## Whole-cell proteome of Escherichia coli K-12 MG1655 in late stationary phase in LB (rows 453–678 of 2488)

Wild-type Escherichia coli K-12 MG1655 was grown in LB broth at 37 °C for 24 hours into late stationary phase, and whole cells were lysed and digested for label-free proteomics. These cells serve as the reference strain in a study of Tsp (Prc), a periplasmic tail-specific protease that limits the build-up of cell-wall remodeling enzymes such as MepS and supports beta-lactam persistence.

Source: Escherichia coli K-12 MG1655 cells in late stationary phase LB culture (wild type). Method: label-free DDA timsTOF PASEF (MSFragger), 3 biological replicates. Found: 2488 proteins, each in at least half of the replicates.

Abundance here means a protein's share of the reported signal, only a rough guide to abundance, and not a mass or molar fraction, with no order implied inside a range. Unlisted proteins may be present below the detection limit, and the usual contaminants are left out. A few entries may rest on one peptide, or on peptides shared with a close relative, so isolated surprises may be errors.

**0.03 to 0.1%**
- acrB
- ahr
- aroK
- artP
- astA
- astD
- bamB
- bamC
- bipA
- bolA
- cdd
- cheA
- cheW
- chrR
- clpA
- cmk
- cpxR
- creA
- cysH
- cysI
- cysS
- dapB
- dcp
- dcyD
- ddlA
- deoC
- dhaK
- dhaL
- dksA
- dppF
- dut
- ecnB
- elbB
- erpA
- fadE
- fdx
- fnr
- fucU
- galK
- gatA
- gatB
- gdhA
- ghrA
- gldA
- glgA
- glgB
- glmU
- glpB
- glpX
- glyQ
- gmhA
- gnsB
- gshB
- gstA
- gyrB
- hemX
- hldE
- hslV
- hybD
- ispG
- kdgR
- lacZ
- lldD
- loiP
- lolB
- lpoA
- lptD
- lptE
- lsrB
- malM
- metK
- metQ
- mglA
- mgsA
- mog
- mppA
- mscS
- msrB
- mtlD
- murE
- nanM
- narL
- nfsB
- nfuA
- nrdA
- nrdB
- nuoB
- nuoE
- ompW
- patD
- pepP
- polA
- ppnN
- ppsR
- proQ
- proXp-y
- pth
- pyrC
- qorA
- rapA
- rfbD
- rhlB
- ribH
- rihA
- rnb
- rob
- rodZ
- rplN
- rpmG
- rpoZ
- rsmH
- sdaA
- secA
- secG
- seqA
- serA
- spy
- ssb
- surA
- tdh
- thrC
- trg
- ubiE
- ucpA
- uspD
- uvrA
- uxaC
- yceF
- yceH
- yciN
- yeaD
- yebC
- yebE
- yebV
- yecA
- yeeZ
- yegP
- yfaA
- yfeY
- yfiF
- ygiN
- yhhX
- yidC
- yiiM
- yjbR
- yniA
- yqfB
- yqhD
- zapA
- zapB

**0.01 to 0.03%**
- aidB
- aphA
- apt
- argG
- btuB
- clpP
- cnoX
- copA
- cysE
- dacC
- deoA
- dld
- fabG
- fhuA
- frsA
- gadC
- glgC
- gor
- gshA
- hemY
- ivy
- lpxD
- mak
- malK
- malQ
- mdoH
- melA
- mlaF
- modA
- mrr
- msrA
- murA
- nagC
- ndh
- nfsA
- nlpA
- nuoA
- nuoI
- orn
- otsB
- pdxI
- pdxJ
- pepE
- ppk
- proC
- purC
- pxpC
- rfbA
- rfbB
- rsmC
- slyA
- sodC
- stpA
- suhB
- tam
- tmaR
- treC
- trmB
- trpA
- tyrB
- ubiD
- uspE
- wzzB
- ybaA
- ybeD
- ybeL
- ybgS
- ydbK
- ydeI
- ydhR
- yeaH
- yeaY
- yfcH
- yhbO
- yhbY
- yihD